# H671_2g5856 – PC4 and SFRS1-interacting protein in Cricetulus griseus [G3HCB0]

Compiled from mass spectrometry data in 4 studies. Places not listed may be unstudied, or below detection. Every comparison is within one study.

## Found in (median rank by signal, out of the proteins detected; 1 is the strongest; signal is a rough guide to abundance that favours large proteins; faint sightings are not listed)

• CHO-K1GS cells	no. 270 of 4700 (1 study)
• CHO-K1 cells	no. 630 of 4400 (3 studies, 620 to 640)
• V79 cells	no. 1500 of 2200 (1 study)